PRXL2A – Peroxiredoxin like 2A in Felis catus

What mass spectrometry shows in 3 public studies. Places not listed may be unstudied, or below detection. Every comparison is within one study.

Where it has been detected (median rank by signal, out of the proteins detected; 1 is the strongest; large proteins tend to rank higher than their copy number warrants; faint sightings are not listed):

- adipose tissue	#50 of 350 (1 study)
- oocytes	#670 of 3200 (1 study)
- renal cortex	#840 of 2600 (1 study)
- renal medulla	#910 of 2400 (1 study)
- skeletal muscle	#1000 of 2100 (1 study)
- connective tissue	#1100 of 1800 (1 study)